Alcohol dehydrogenase zinc-binding domain protein (Amuc_2116) in Akkermansia muciniphila [B2UPP7]

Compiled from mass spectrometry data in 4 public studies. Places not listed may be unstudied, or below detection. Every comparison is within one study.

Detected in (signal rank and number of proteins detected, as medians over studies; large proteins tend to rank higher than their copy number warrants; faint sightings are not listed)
- cultured cells [rank 290 of 1100 (2 studies, 150 to 430)]
- feces (Mus musculus with Bacteroides caecimuris with Akkermansia muciniphila) [rank 590 of 3900 (1 study)]

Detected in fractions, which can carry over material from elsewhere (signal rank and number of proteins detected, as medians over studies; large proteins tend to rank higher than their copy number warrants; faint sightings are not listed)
- cultured cells, EV-free supernatant [rank 260 of 1000 (1 study)]

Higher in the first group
- added Akkermansia muciniphila vs Bacteroides caecimuris alone, in control mice, in feces of gnotobiotic mice colonized with Bacteroides caecimuris: quantified only in wild type, +Akkermansia (n=6)
- added Akkermansia muciniphila vs Bacteroides caecimuris alone, in Hsp60-deleted mice, in feces of gnotobiotic mice colonized with Bacteroides caecimuris: quantified only in Hsp60 deletion, +Akkermansia (n=6)

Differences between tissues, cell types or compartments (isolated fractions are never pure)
- extracellular vesicles vs EV-free supernatant, in secreted fractions of Akkermansia muciniphila culture medium: 51-fold lower (n=3)